Caenorhabditis elegans PUM-HD domain-containing protein (puf-11)

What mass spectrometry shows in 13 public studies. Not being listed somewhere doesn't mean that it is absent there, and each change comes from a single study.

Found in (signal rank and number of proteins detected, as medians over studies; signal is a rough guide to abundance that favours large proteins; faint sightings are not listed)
* whole animal  #2000 of 5000 (3 studies, 1600 to 2200)
* whole body  #2600 of 5100 (2 studies, 2300 to 2900)
* whole organism  #2600 of 4800 (4 studies, 1500 to 3000)
* young adult  #3200 of 5400 (1 study)

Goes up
* 1-day-old adult Caenorhabditis elegans wild-type worms | cisplatin (300 ug/ml, 6 h) vs untreated | 1.4× (n=4)

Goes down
* insoluble protein aggregates from Caenorhabditis elegans | day 6 vs day 0, wild type | 4.4× (n=3)
* whole adult Caenorhabditis elegans worms fed E. coli HT115 | ncl-1 RNAi vs control RNAi at adult day 2 | 1.5× (n=5)

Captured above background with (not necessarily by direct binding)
* RNA pull-downs from UV-crosslinked young adult Caenorhabditis elegans lysates | gld-1::gfp mRNA pulldown vs no-target control | quantified only in gld-1::gfp mRNA (n=3)
* oligo(dT) pull-downs from young adult wild-type Caenorhabditis elegans worms | UV-crosslinked vs non-crosslinked oligo(dT) capture, wild type | 150× (n=2)
* oligo(dT) pull-downs from young adult vhl-1(ok161) mutant Caenorhabditis elegans worms | UV-crosslinked vs non-crosslinked oligo(dT) capture, vhl-1(ok161) mutant | 47× (n=2)

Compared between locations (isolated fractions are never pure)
* Caenorhabditis elegans | gonad vs intestine, tissue pooled from five worms | quantified only in gonad, 5 worms (n=4)